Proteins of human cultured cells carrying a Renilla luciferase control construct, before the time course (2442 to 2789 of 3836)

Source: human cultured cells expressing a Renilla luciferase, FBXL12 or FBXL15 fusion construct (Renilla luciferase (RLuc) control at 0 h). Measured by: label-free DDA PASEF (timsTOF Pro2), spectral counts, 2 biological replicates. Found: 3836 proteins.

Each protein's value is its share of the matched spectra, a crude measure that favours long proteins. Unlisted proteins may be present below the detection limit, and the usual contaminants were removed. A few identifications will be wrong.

2442. CAPN7 Calpain-7 [Q9Y6W3]; 69 ppm
2443. CENPF Centromere protein F [P49454]; 69 ppm
2444. HPF1 Histone PARylation factor 1 [Q9NWY4]; 69 ppm
2445. EIF2AK2 Interferon-induced, double-stranded RNA-activated protein kinase [P19525]; 69 ppm
2446. CNOT3 CCR4-NOT transcription complex subunit 3 [O75175]; 69 ppm
2447. CD2BP2 CD2 antigen cytoplasmic tail-binding protein 2 [O95400]; 69 ppm
2448. VPS51 Vacuolar protein sorting-associated protein 51 homolog [Q9UID3]; 69 ppm
2449. PWP1 Periodic tryptophan protein 1 homolog [Q13610]; 69 ppm
2450. LLPH Protein LLP homolog [Q9BRT6]; 69 ppm
2451. SURF4 Surfeit locus protein 4 [O15260]; 69 ppm
2452. BID BH3-interacting domain death agonist [P55957]; 69 ppm
2453. YTHDC1 YTH domain-containing protein 1 [Q96MU7]; 69 ppm
2454. COPS7B COP9 signalosome complex subunit 7b [Q9H9Q2]; 69 ppm
2455. MOCS2 Molybdopterin synthase catalytic subunit [O96007]; 69 ppm
2456. ANKRD28 Serine/threonine-protein phosphatase 6 regulatory ankyrin repeat subunit A [O15084]; 69 ppm
2457. DHPS Deoxyhypusine synthase [P49366]; 69 ppm
2458. MRPL19 Large ribosomal subunit protein bL19m [P49406]; 69 ppm
2459. NDUFA11 NADH dehydrogenase [ubiquinone] 1 alpha subcomplex subunit 11 [Q86Y39]; 69 ppm
2460. ARMC6 Armadillo repeat-containing protein 6 [Q6NXE6]; 69 ppm
2461. PRKAB1 5'-AMP-activated protein kinase subunit beta-1 [Q9Y478]; 69 ppm
2462. SHMT1 Serine hydroxymethyltransferase, cytosolic [P34896]; 69 ppm
2463. TMEM14C Transmembrane protein 14C [Q9P0S9]; 69 ppm
2464. DPH5 Diphthine methyl ester synthase [Q9H2P9]; 69 ppm
2465. KIFBP KIF-binding protein [Q96EK5]; 69 ppm
2466. GEMIN4 Gem-associated protein 4 [P57678]; 68 ppm
2467. RAB11FIP1 Rab11 family-interacting protein 1 [Q6WKZ4]; 64 ppm
2468. TPD52L1 Tumor protein D53 [Q16890]; 64 ppm
2469. YES1 Tyrosine-protein kinase Yes [P07947]; 64 ppm
2470. LUC7L Putative RNA-binding protein Luc7-like 1 [Q9NQ29]; 64 ppm
2471. H2AX Histone H2AX [P16104]; 64 ppm
2472. ALDH16A1 Aldehyde dehydrogenase family 16 member A1 [Q8IZ83]; 64 ppm
2473. TCAF1 TRPM8 channel-associated factor 1 [Q9Y4C2]; 64 ppm
2474. TSG101 Tumor susceptibility gene 101 protein [Q99816]; 64 ppm
2475. RAB13 Ras-related protein Rab-13 [P51153]; 64 ppm
2476. RTF2 Replication termination factor 2 [Q9BY42]; 64 ppm
2477. RAP2B Ras-related protein Rap-2b [P61225]; 64 ppm
2478. GALK2 N-acetylgalactosamine kinase [Q01415]; 64 ppm
2479. MRPL14 Large ribosomal subunit protein uL14m [Q6P1L8]; 64 ppm
2480. MED15 Mediator of RNA polymerase II transcription subunit 15 [Q96RN5]; 64 ppm
2481. CWC27 Spliceosome-associated protein CWC27 homolog [Q6UX04]; 64 ppm
2482. TUBGCP2 Gamma-tubulin complex component 2 [Q9BSJ2]; 64 ppm
2483. PQBP1 Polyglutamine-binding protein 1 [O60828]; 64 ppm
2484. ESF1 ESF1 homolog [Q9H501]; 64 ppm
2485. MRPS28 Small ribosomal subunit protein bS1m [Q9Y2Q9]; 64 ppm
2486. ARMC10 Armadillo repeat-containing protein 10 [Q8N2F6]; 64 ppm
2487. PUM1 Pumilio homolog 1 [Q14671]; 64 ppm
2488. LIG3 DNA ligase 3 [P49916]; 64 ppm
2489. BCS1L Mitochondrial chaperone BCS1 [Q9Y276]; 64 ppm
2490. MAP7D1 MAP7 domain-containing protein 1 [Q3KQU3]; 64 ppm
2491. CDC73 Parafibromin [Q6P1J9]; 64 ppm
2492. CEP170 Centrosomal protein of 170 kDa [Q5SW79]; 64 ppm
2493. CBLL1 E3 ubiquitin-protein ligase Hakai [Q75N03]; 64 ppm
2494. PURA Transcriptional activator protein Pur-alpha [Q00577]; 64 ppm
2495. RFC1 Replication factor C subunit 1 [P35251]; 64 ppm
2496. COQ9 Ubiquinone biosynthesis protein COQ9, mitochondrial [O75208]; 64 ppm
2497. DCTPP1 dCTP pyrophosphatase 1 [Q9H773]; 64 ppm
2498. MTA1 Metastasis-associated protein MTA1 [Q13330]; 64 ppm
2499. TMCO1 Calcium load-activated calcium channel [Q9UM00]; 64 ppm
2500. NARF Nuclear prelamin A recognition factor [Q9UHQ1]; 64 ppm
2501. BTF3L4 Transcription factor BTF3 homolog 4 [Q96K17]; 64 ppm
2502. CCDC9 Coiled-coil domain-containing protein 9 [Q9Y3X0]; 64 ppm
2503. IPO8 Importin-8 [O15397]; 64 ppm
2504. TTI2 TELO2-interacting protein 2 [Q6NXR4]; 64 ppm
2505. SDCBP Syntenin-1 [O00560]; 64 ppm
2506. EXOSC5 Exosome complex component RRP46 [Q9NQT4]; 64 ppm
2507. CLPTM1L Lipid scramblase CLPTM1L [Q96KA5]; 64 ppm
2508. MMAB Corrinoid adenosyltransferase MMAB [Q96EY8]; 64 ppm
2509. CREG1 Protein CREG1 [O75629]; 64 ppm
2510. RNASEH2B Ribonuclease H2 subunit B [Q5TBB1]; 64 ppm
2511. RHEB GTP-binding protein Rheb [Q15382]; 64 ppm
2512. NDUFAF4 NADH dehydrogenase [ubiquinone] 1 alpha subcomplex assembly factor 4 [Q9P032]; 64 ppm
2513. GCDH Glutaryl-CoA dehydrogenase, mitochondrial [Q92947]; 64 ppm
2514. SSX1 Protein SSX1 [Q16384]; 64 ppm
2515. CTSH Pro-cathepsin H [P09668]; 64 ppm
2516. POLR1E DNA-directed RNA polymerase I subunit RPA49 [Q9GZS1]; 64 ppm
2517. UQCR10 Cytochrome b-c1 complex subunit 9 [Q9UDW1]; 64 ppm
2518. NDUFS5 NADH dehydrogenase [ubiquinone] iron-sulfur protein 5 [O43920]; 64 ppm
2519. NDUFS6 NADH dehydrogenase [ubiquinone] iron-sulfur protein 6, mitochondrial [O75380]; 64 ppm
2520. CRLF3 Cytokine receptor-like factor 3 [Q8IUI8]; 64 ppm
2521. ERMP1 Endoplasmic reticulum metallopeptidase 1 [Q7Z2K6]; 64 ppm
2522. SLC25A21 Mitochondrial 2-oxodicarboxylate carrier [Q9BQT8]; 64 ppm
2523. TIMMDC1 Complex I assembly factor TIMMDC1, mitochondrial [Q9NPL8]; 64 ppm
2524. MORF4L1 Mortality factor 4-like protein 1 [Q9UBU8]; 64 ppm
2525. CEP43 Centrosomal protein 43 [O95684]; 64 ppm
2526. POU2F1 POU domain, class 2, transcription factor 1 [P14859]; 64 ppm
2527. GMPPA Mannose-1-phosphate guanylyltransferase regulatory subunit alpha [Q96IJ6]; 64 ppm
2528. NCSTN Nicastrin [Q92542]; 64 ppm
2529. CZIB CXXC motif containing zinc binding protein [Q9NWV4]; 64 ppm
2530. PYCR3 Pyrroline-5-carboxylate reductase 3 [Q53H96]; 64 ppm
2531. CDC23 Cell division cycle protein 23 homolog [Q9UJX2]; 64 ppm
2532. MRPL22 Large ribosomal subunit protein uL22m [Q9NWU5]; 64 ppm
2533. GCAT 2-amino-3-ketobutyrate coenzyme A ligase, mitochondrial [O75600]; 64 ppm
2534. GNPAT Dihydroxyacetone phosphate acyltransferase [O15228]; 64 ppm
2535. SDHC Succinate dehydrogenase cytochrome b560 subunit, mitochondrial [Q99643]; 64 ppm
2536. JAGN1 Protein jagunal homolog 1 [Q8N5M9]; 64 ppm
2537. RAP1GDS1 Rap1 GTPase-GDP dissociation stimulator 1 [P52306]; 63 ppm, detected in 1 of 2
2538. UBL5 Ubiquitin-like protein 5 [Q9BZL1]; 59 ppm
2539. GOLIM4 Golgi integral membrane protein 4 [O00461]; 59 ppm
2540. RNF2 E3 ubiquitin-protein ligase RING2 [Q99496]; 59 ppm
2541. HIC2 Hypermethylated in cancer 2 protein [Q96JB3]; 59 ppm
2542. CDC123 Translation initiation factor eIF2 assembly protein [O75794]; 59 ppm
2543. POLE3 DNA polymerase epsilon subunit 3 [Q9NRF9]; 59 ppm
2544. NDUFA6 NADH dehydrogenase [ubiquinone] 1 alpha subcomplex subunit 6 [P56556]; 59 ppm
2545. SMG9 Nonsense-mediated mRNA decay factor SMG9 [Q9H0W8]; 59 ppm
2546. TRMT5 tRNA (guanine(37)-N(1))-methyltransferase [Q32P41]; 59 ppm
2547. PSMF1 Proteasome inhibitor PI31 subunit [Q92530]; 59 ppm
2548. EHD2 EH domain-containing protein 2 [Q9NZN4]; 59 ppm
2549. MRPL24 Large ribosomal subunit protein uL24m [Q96A35]; 59 ppm
2550. NUSAP1 Nucleolar and spindle-associated protein 1 [Q9BXS6]; 59 ppm
2551. LPCAT1 Lysophosphatidylcholine acyltransferase 1 [Q8NF37]; 59 ppm
2552. SCRIB Protein scribble homolog [Q14160]; 59 ppm
2553. IDH3G Isocitrate dehydrogenase [NAD] subunit gamma, mitochondrial [P51553]; 59 ppm
2554. PPP1CC Serine/threonine-protein phosphatase PP1-gamma catalytic subunit [P36873]; 59 ppm
2555. TMX3 Protein disulfide-isomerase TMX3 [Q96JJ7]; 59 ppm
2556. TM9SF4 Transmembrane 9 superfamily member 4 [Q92544]; 59 ppm
2557. GSK3B Glycogen synthase kinase-3 beta [P49841]; 59 ppm
2558. IWS1 Protein IWS1 homolog [Q96ST2]; 59 ppm
2559. GINS3 DNA replication complex GINS protein PSF3 [Q9BRX5]; 59 ppm
2560. SFXN2 Sideroflexin-2 [Q96NB2]; 59 ppm
2561. BAZ2A Bromodomain adjacent to zinc finger domain protein 2A [Q9UIF9]; 59 ppm
2562. DCK Deoxycytidine kinase [P27707]; 59 ppm
2563. CNOT2 CCR4-NOT transcription complex subunit 2 [Q9NZN8]; 59 ppm
2564. PARG Poly(ADP-ribose) glycohydrolase [Q86W56]; 59 ppm
2565. COX20 Cytochrome c oxidase assembly protein COX20, mitochondrial [Q5RI15]; 59 ppm
2566. KRR1 KRR1 small subunit processome component homolog [Q13601]; 59 ppm
2567. MKRN2 E3 ubiquitin-protein ligase makorin-2 [Q9H000]; 59 ppm
2568. DHODH Dihydroorotate dehydrogenase (quinone), mitochondrial [Q02127]; 59 ppm
2569. NBAS NBAS subunit of NRZ tethering complex [A2RRP1]; 59 ppm
2570. TBC1D15 TBC1 domain family member 15 [Q8TC07]; 59 ppm
2571. LEMD3 Inner nuclear membrane protein Man1 [Q9Y2U8]; 59 ppm
2572. UBR2 E3 ubiquitin-protein ligase UBR2 [Q8IWV8]; 59 ppm
2573. SELENOF Selenoprotein F [O60613]; 59 ppm
2574. AGFG1 Arf-GAP domain and FG repeat-containing protein 1 [P52594]; 59 ppm
2575. PTDSS1 Phosphatidylserine synthase 1 [P48651]; 59 ppm
2576. VPS33A Vacuolar protein sorting-associated protein 33A [Q96AX1]; 59 ppm
2577. PLIN2 Perilipin-2 [Q99541]; 59 ppm
2578. TBK1 Serine/threonine-protein kinase TBK1 [Q9UHD2]; 59 ppm
2579. GABARAPL2 Gamma-aminobutyric acid receptor-associated protein-like 2 [P60520]; 59 ppm
2580. ALG5 Dolichyl-phosphate beta-glucosyltransferase [Q9Y673]; 59 ppm
2581. MEAK7 MTOR-associated protein MEAK7 [Q6P9B6]; 59 ppm
2582. TIMM17B Mitochondrial import inner membrane translocase subunit Tim17-B [O60830]; 59 ppm
2583. PRKCI Protein kinase C iota type [P41743]; 59 ppm
2584. PDXP Chronophin [Q96GD0]; 59 ppm
2585. NARS2 Asparaginyl-tRNA synthetase [Q96I59]; 59 ppm
2586. PBDC1 Protein PBDC1 [Q9BVG4]; 59 ppm
2587. DAXX Death domain-associated protein 6 [Q9UER7]; 59 ppm
2588. NUP58 Nucleoporin p58/p45 [Q9BVL2]; 59 ppm
2589. IGBP1 Immunoglobulin-binding protein 1 [P78318]; 59 ppm
2590. MAGEC2 Melanoma-associated antigen C2 [Q9UBF1]; 59 ppm
2591. MRPL3 Large ribosomal subunit protein uL3m [P09001]; 59 ppm
2592. NPC1 NPC intracellular cholesterol transporter 1 [O15118]; 59 ppm
2593. TRAPPC3 Trafficking protein particle complex subunit 3 [O43617]; 59 ppm
2594. ROMO1 Reactive oxygen species modulator 1 [P60602]; 59 ppm
2595. UQCRQ Cytochrome b-c1 complex subunit 8 [O14949]; 59 ppm
2596. ERCC3 General transcription and DNA repair factor IIH helicase/translocase subunit XPB [P19447]; 59 ppm
2597. TTC9C Tetratricopeptide repeat protein 9C [Q8N5M4]; 59 ppm
2598. PIH1D1 PIH1 domain-containing protein 1 [Q9NWS0]; 59 ppm
2599. FNTA Protein farnesyltransferase/geranylgeranyltransferase type-1 subunit alpha [P49354]; 59 ppm
2600. POLR2I DNA-directed RNA polymerase II subunit RPB9 [P36954]; 59 ppm
2601. HEATR3 HEAT repeat-containing protein 3 [Q7Z4Q2]; 59 ppm
2602. PIGK GPI-anchor transamidase [Q92643]; 59 ppm
2603. DHX37 Probable ATP-dependent RNA helicase DHX37 [Q8IY37]; 59 ppm
2604. MAD1L1 Mitotic spindle assembly checkpoint protein MAD1 [Q9Y6D9]; 59 ppm
2605. ADPRS ADP-ribosylhydrolase ARH3 [Q9NX46]; 59 ppm
2606. AP2S1 AP-2 complex subunit sigma [P53680]; 59 ppm
2607. ELP4 Elongator complex protein 4 [Q96EB1]; 59 ppm
2608. SEPTIN5 Septin-5 [Q99719]; 59 ppm
2609. PPP2R5C Serine/threonine-protein phosphatase 2A 56 kDa regulatory subunit gamma isoform [Q13362]; 59 ppm
2610. COX15 Heme A synthase COX15 [Q7KZN9]; 59 ppm
2611. CNOT9 CCR4-NOT transcription complex subunit 9 [Q92600]; 59 ppm
2612. LYN Tyrosine-protein kinase Lyn [P07948]; 59 ppm
2613. CCNB2 G2/mitotic-specific cyclin-B2 [O95067]; 59 ppm
2614. ARFIP1 Arfaptin-1 [P53367]; 59 ppm
2615. CDC16 Cell division cycle protein 16 homolog [Q13042]; 59 ppm
2616. CHD1L Chromodomain-helicase-DNA-binding protein 1-like [Q86WJ1]; 55 ppm
2617. NHLRC2 NHL repeat-containing protein 2 [Q8NBF2]; 55 ppm
2618. PURB Transcriptional regulator protein Pur-beta [Q96QR8]; 55 ppm
2619. UQCC1 Ubiquinol-cytochrome c reductase complex assembly factor 1 [Q9NVA1]; 54 ppm
2620. DMD Dystrophin [P11532]; 54 ppm
2621. SRP19 Signal recognition particle 19 kDa protein [P09132]; 54 ppm
2622. ENSA Alpha-endosulfine [O43768]; 54 ppm
2623. KNL1 Outer kinetochore KNL1 complex subunit KNL1 [Q8NG31]; 54 ppm
2624. INTS1 Integrator complex subunit 1 [Q8N201]; 54 ppm
2625. CRYZL1 Quinone oxidoreductase-like protein 1 [O95825]; 54 ppm
2626. HRC Sarcoplasmic reticulum histidine-rich calcium-binding protein [P23327]; 54 ppm
2627. NSUN6 tRNA (cytosine(72)-C(5))-methyltransferase NSUN6 [Q8TEA1]; 54 ppm
2628. CUSTOS Protein CUSTOS [Q96C57]; 54 ppm
2629. MRPL9 Large ribosomal subunit protein bL9m [Q9BYD2]; 54 ppm
2630. SENP3 Sentrin-specific protease 3 [Q9H4L4]; 54 ppm
2631. ARMCX3 Armadillo repeat-containing X-linked protein 3 [Q9UH62]; 54 ppm
2632. GIT2 ARF GTPase-activating protein GIT2 [Q14161]; 54 ppm
2633. MED20 Mediator of RNA polymerase II transcription subunit 20 [Q9H944]; 54 ppm
2634. MYO1D Unconventional myosin-Id [O94832]; 54 ppm
2635. GMFB Glia maturation factor beta [P60983]; 54 ppm
2636. ZNRD2 Protein ZNRD2 [O60232]; 54 ppm
2637. ARFGEF2 Brefeldin A-inhibited guanine nucleotide-exchange protein 2 [Q9Y6D5]; 54 ppm
2638. OXSM 3-oxoacyl-[acyl-carrier-protein] synthase, mitochondrial [Q9NWU1]; 54 ppm
2639. CWC15 Spliceosome-associated protein CWC15 homolog [Q9P013]; 54 ppm
2640. NUBP2 Cytosolic Fe-S cluster assembly factor NUBP2 [Q9Y5Y2]; 54 ppm
2641. TXLNG Gamma-taxilin [Q9NUQ3]; 54 ppm
2642. PRCP Lysosomal Pro-X carboxypeptidase [P42785]; 54 ppm
2643. SCO1 Protein SCO1 homolog, mitochondrial [O75880]; 54 ppm
2644. PAPOLA Poly(A) polymerase alpha [P51003]; 54 ppm
2645. WDR6 tRNA (34-2'-O)-methyltransferase regulator WDR6 [Q9NNW5]; 54 ppm
2646. DYRK1A Dual specificity tyrosine-phosphorylation-regulated kinase 1A [Q13627]; 54 ppm
2647. MRPS18A Large ribosomal subunit protein mL66 [Q9NVS2]; 54 ppm
2648. TST Thiosulfate sulfurtransferase [Q16762]; 54 ppm
2649. RAB5B Ras-related protein Rab-5B [P61020]; 54 ppm
2650. SNX17 Sorting nexin-17 [Q15036]; 54 ppm
2651. AKAP8 A-kinase anchor protein 8 [O43823]; 54 ppm
2652. RPP40 Ribonuclease P protein subunit p40 [O75818]; 54 ppm
2653. CDC42BPA Serine/threonine-protein kinase MRCK alpha [Q5VT25]; 54 ppm
2654. DNAJC21 DnaJ homolog subfamily C member 21 [Q5F1R6]; 54 ppm
2655. DYNC1LI2 Cytoplasmic dynein 1 light intermediate chain 2 [O43237]; 54 ppm
2656. MICOS13 MICOS complex subunit MIC13 [Q5XKP0]; 54 ppm
2657. RSL24D1 Probable ribosome biogenesis protein RLP24 [Q9UHA3]; 54 ppm
2658. OTULIN Ubiquitin thioesterase otulin [Q96BN8]; 54 ppm
2659. AKAP9 A-kinase anchor protein 9 [Q99996]; 54 ppm
2660. RBM42 RNA-binding protein 42 [Q9BTD8]; 54 ppm
2661. SMC5 Structural maintenance of chromosomes protein 5 [Q8IY18]; 54 ppm
2662. NDUFB7 NADH dehydrogenase [ubiquinone] 1 beta subcomplex subunit 7 [P17568]; 54 ppm
2663. ARL6IP4 ADP-ribosylation factor-like protein 6-interacting protein 4 [Q66PJ3]; 54 ppm
2664. SAP30BP SAP30-binding protein [Q9UHR5]; 54 ppm
2665. TRIP12 E3 ubiquitin-protein ligase TRIP12 [Q14669]; 54 ppm
2666. NUP62 Nuclear pore glycoprotein p62 [P37198]; 54 ppm
2667. RABEPK Rab9 effector protein with kelch motifs [Q7Z6M1]; 54 ppm
2668. RRAS2 Ras-related protein R-Ras2 [P62070]; 54 ppm
2669. ARPC5 Actin-related protein 2/3 complex subunit 5 [O15511]; 54 ppm
2670. QNG1 Queuosine 5'-phosphate N-glycosylase/hydrolase [Q5T6V5]; 54 ppm
2671. RACGAP1 Rac GTPase-activating protein 1 [Q9H0H5]; 54 ppm
2672. WAPL Wings apart-like protein homolog [Q7Z5K2]; 54 ppm
2673. PEPD Xaa-Pro dipeptidase [P12955]; 54 ppm
2674. PRPF38B Pre-mRNA-splicing factor 38B [Q5VTL8]; 54 ppm
2675. SMAP2 Stromal membrane-associated protein 2 [Q8WU79]; 54 ppm
2676. CRK Adapter molecule crk [P46108]; 54 ppm
2677. EXOSC6 Exosome complex component MTR3 [Q5RKV6]; 54 ppm
2678. POGLUT3 Protein O-glucosyltransferase 3 [Q7Z4H8]; 54 ppm
2679. OSTC Oligosaccharyltransferase complex subunit OSTC [Q9NRP0]; 54 ppm
2680. ANAPC4 Anaphase-promoting complex subunit 4 [Q9UJX5]; 54 ppm
2681. CERT1 Ceramide transfer protein [Q9Y5P4]; 54 ppm
2682. GALNT7 N-acetylgalactosaminyltransferase 7 [Q86SF2]; 54 ppm
2683. BAIAP2L1 BAR/IMD domain-containing adapter protein 2-like 1 [Q9UHR4]; 54 ppm
2684. ASPH Aspartyl/asparaginyl beta-hydroxylase [Q12797]; 54 ppm
2685. MRPL48 Large ribosomal subunit protein mL48 [Q96GC5]; 54 ppm
2686. MRPL28 Large ribosomal subunit protein bL28m [Q13084]; 54 ppm
2687. CPT2 Carnitine O-palmitoyltransferase 2, mitochondrial [P23786]; 54 ppm
2688. CKAP2 Cytoskeleton-associated protein 2 [Q8WWK9]; 54 ppm
2689. IQGAP2 Ras GTPase-activating-like protein IQGAP2 [Q13576]; 54 ppm
2690. SEC61B Protein transport protein Sec61 subunit beta [P60468]; 54 ppm
2691. CBL E3 ubiquitin-protein ligase CBL [P22681]; 54 ppm
2692. NCOA5 Nuclear receptor coactivator 5 [Q9HCD5]; 54 ppm
2693. ENY2 Transcription and mRNA export factor ENY2 [Q9NPA8]; 54 ppm
2694. SNX12 Sorting nexin-12 [Q9UMY4]; 54 ppm
2695. DPP7 Dipeptidyl peptidase 2 [Q9UHL4]; 54 ppm
2696. EFL1 Elongation factor-like GTPase 1 [Q7Z2Z2]; 54 ppm
2697. DHX57 Putative ATP-dependent RNA helicase DHX57 [Q6P158]; 54 ppm
2698. PIK3R4 Phosphoinositide 3-kinase regulatory subunit 4 [Q99570]; 54 ppm
2699. MAP3K20 Mitogen-activated protein kinase kinase kinase 20 [Q9NYL2]; 54 ppm
2700. LUZP1 Leucine zipper protein 1 [Q86V48]; 54 ppm
2701. ATP5F1D ATP synthase F(1) complex subunit delta, mitochondrial [P30049]; 54 ppm
2702. PRMT7 Protein arginine N-methyltransferase 7 [Q9NVM4]; 54 ppm
2703. URB2 Unhealthy ribosome biogenesis protein 2 homolog [Q14146]; 54 ppm
2704. MRPL53 Large ribosomal subunit protein mL53 [Q96EL3]; 54 ppm
2705. CDC40 Pre-mRNA-processing factor 17 [O60508]; 54 ppm
2706. RELA Transcription factor p65 [Q04206]; 54 ppm
2707. RMDN1 Regulator of microtubule dynamics protein 1 [Q96DB5]; 54 ppm
2708. GMNN Geminin [O75496]; 54 ppm
2709. DNAJC3 DnaJ homolog subfamily C member 3 [Q13217]; 50 ppm
2710. RREB1 Ras-responsive element-binding protein 1 [Q92766]; 50 ppm
2711. USP19 Ubiquitin carboxyl-terminal hydrolase 19 [O94966]; 50 ppm
2712. EHBP1L1 EH domain-binding protein 1-like protein 1 [Q8N3D4]; 50 ppm
2713. MRPS2 Small ribosomal subunit protein uS2m [Q9Y399]; 50 ppm
2714. CCDC25 Coiled-coil domain-containing protein 25 [Q86WR0]; 50 ppm
2715. STAT2 Signal transducer and activator of transcription 2 [P52630]; 50 ppm
2716. METTL3 N(6)-adenosine-methyltransferase catalytic subunit METTL3 [Q86U44]; 50 ppm
2717. DDX31 ATP-dependent DNA helicase DDX31 [Q9H8H2]; 50 ppm
2718. WDR55 WD repeat-containing protein 55 [Q9H6Y2]; 49 ppm
2719. KIN DNA/RNA-binding protein KIN17 [O60870]; 49 ppm
2720. ABCB6 ATP-binding cassette sub-family B member 6 [Q9NP58]; 49 ppm
2721. SMG8 Nonsense-mediated mRNA decay factor SMG8 [Q8ND04]; 49 ppm
2722. UBE2Q1 Ubiquitin-conjugating enzyme E2 Q1 [Q7Z7E8]; 49 ppm
2723. RNF20 E3 ubiquitin-protein ligase BRE1A [Q5VTR2]; 49 ppm
2724. LAMTOR3 Ragulator complex protein LAMTOR3 [Q9UHA4]; 49 ppm
2725. FTSJ1 tRNA (cytidine(32)/guanosine(34)-2'-O)-methyltransferase [Q9UET6]; 49 ppm
2726. ARIH2 E3 ubiquitin-protein ligase ARIH2 [O95376]; 49 ppm
2727. SRA1 Steroid receptor RNA activator 1 [Q9HD15]; 49 ppm
2728. MRRF Ribosome-recycling factor, mitochondrial [Q96E11]; 49 ppm
2729. YIF1B Protein YIF1B [Q5BJH7]; 49 ppm
2730. TBC1D5 TBC1 domain family member 5 [Q92609]; 49 ppm
2731. MORC2 ATPase MORC2 [Q9Y6X9]; 49 ppm
2732. ERLIN1 Erlin-1 [O75477]; 49 ppm
2733. ERCC2 General transcription and DNA repair factor IIH helicase subunit XPD [P18074]; 49 ppm
2734. MYD88 Myeloid differentiation primary response protein MyD88 [Q99836]; 49 ppm
2735. SOAT1 Sterol O-acyltransferase 1 [P35610]; 49 ppm
2736. ARL3 ADP-ribosylation factor-like protein 3 [P36405]; 49 ppm
2737. TXN2 Thioredoxin, mitochondrial [Q99757]; 49 ppm
2738. CLCC1 Chloride channel CLIC-like protein 1 [Q96S66]; 49 ppm
2739. EXOSC8 Exosome complex component RRP43 [Q96B26]; 49 ppm
2740. IRF3 Interferon regulatory factor 3 [Q14653]; 49 ppm
2741. CENPV Centromere protein V [Q7Z7K6]; 49 ppm
2742. QTRT2 Queuine tRNA-ribosyltransferase accessory subunit 2 [Q9H974]; 49 ppm
2743. ANKZF1 tRNA endonuclease ANKZF1 [Q9H8Y5]; 49 ppm
2744. PCBD1 Pterin-4-alpha-carbinolamine dehydratase [P61457]; 49 ppm
2745. MED1 Mediator of RNA polymerase II transcription subunit 1 [Q15648]; 49 ppm
2746. RPP14 Ribonuclease P protein subunit p14 [O95059]; 49 ppm
2747. GTF2E2 Transcription initiation factor IIE subunit beta [P29084]; 49 ppm
2748. NDUFA13 NADH dehydrogenase [ubiquinone] 1 alpha subcomplex subunit 13 [Q9P0J0]; 49 ppm
2749. HCLS1 Hematopoietic lineage cell-specific protein [P14317]; 49 ppm
2750. RIMOC1 RAB7A-interacting MON1-CCZ1 complex subunit 1 [A6NDU8]; 49 ppm
2751. SDAD1 Protein SDA1 homolog [Q9NVU7]; 49 ppm
2752. RABL6 Rab-like protein 6 [Q3YEC7]; 49 ppm
2753. THADA tRNA (32-2'-O)-methyltransferase regulator THADA [Q6YHU6]; 49 ppm
2754. NECAP2 Adaptin ear-binding coat-associated protein 2 [Q9NVZ3]; 49 ppm
2755. UBQLN1 Ubiquilin-1 [Q9UMX0]; 49 ppm
2756. RPAP1 RNA polymerase II-associated protein 1 [Q9BWH6]; 49 ppm
2757. RAB18 Ras-related protein Rab-18 [Q9NP72]; 49 ppm
2758. RSRC2 Arginine/serine-rich coiled-coil protein 2 [Q7L4I2]; 49 ppm
2759. CCDC137 Coiled-coil domain-containing protein 137 [Q6PK04]; 49 ppm
2760. PDIA5 Protein disulfide-isomerase A5 [Q14554]; 49 ppm
2761. SQLE Squalene monooxygenase [Q14534]; 49 ppm
2762. ENDOG Endonuclease G, mitochondrial [Q14249]; 49 ppm
2763. BST2 Bone marrow stromal antigen 2 [Q10589]; 49 ppm
2764. MRPS21 Small ribosomal subunit protein bS21m [P82921]; 49 ppm
2765. SUPT4H1 Transcription elongation factor SPT4 [P63272]; 49 ppm
2766. XPO4 Exportin-4 [Q9C0E2]; 49 ppm
2767. STK4 Serine/threonine-protein kinase 4 [Q13043]; 49 ppm
2768. SMYD5 Protein-lysine N-trimethyltransferase SMYD5 [Q6GMV2]; 49 ppm
2769. STX3 Syntaxin-3 [Q13277]; 49 ppm
2770. MCU Calcium uniporter protein, mitochondrial [Q8NE86]; 49 ppm
2771. PDPR Pyruvate dehydrogenase phosphatase regulatory subunit, mitochondrial [Q8NCN5]; 49 ppm
2772. SLC7A5 Large neutral amino acids transporter small subunit 1 [Q01650]; 49 ppm
2773. CTU1 Cytoplasmic tRNA 2-thiolation protein 1 [Q7Z7A3]; 49 ppm
2774. MRPL21 Large ribosomal subunit protein bL21m [Q7Z2W9]; 49 ppm
2775. IBA57 Iron-sulfur cluster assembly factor IBA57, mitochondrial [Q5T440]; 49 ppm
2776. PTCD1 Pentatricopeptide repeat-containing protein 1, mitochondrial [O75127]; 49 ppm
2777. PPP1R14B Protein phosphatase 1 regulatory subunit 14B [Q96C90]; 49 ppm
2778. ILVBL 2-hydroxyacyl-CoA lyase 2 [A1L0T0]; 49 ppm
2779. HMGN5 High mobility group nucleosome-binding domain-containing protein 5 [P82970]; 49 ppm
2780. CRNKL1 Crooked neck-like protein 1 [Q9BZJ0]; 49 ppm
2781. DPP9 Dipeptidyl peptidase 9 [Q86TI2]; 49 ppm
2782. C5orf22 UPF0489 protein C5orf22 [Q49AR2]; 49 ppm
2783. OXA1L Mitochondrial inner membrane protein OXA1L [Q15070]; 49 ppm
2784. PTP4A2 Protein tyrosine phosphatase type IVA 2 [Q12974]; 49 ppm
2785. ZNF593 Zinc finger protein 593 [O00488]; 49 ppm
2786. INTS11 Integrator complex subunit 11 [Q5TA45]; 49 ppm
2787. FAM98A Protein FAM98A [Q8NCA5]; 49 ppm
2788. TUT1 Speckle targeted PIP5K1A-regulated poly(A) polymerase [Q9H6E5]; 49 ppm
2789. PSMG2 Proteasome assembly chaperone 2 [Q969U7]; 49 ppm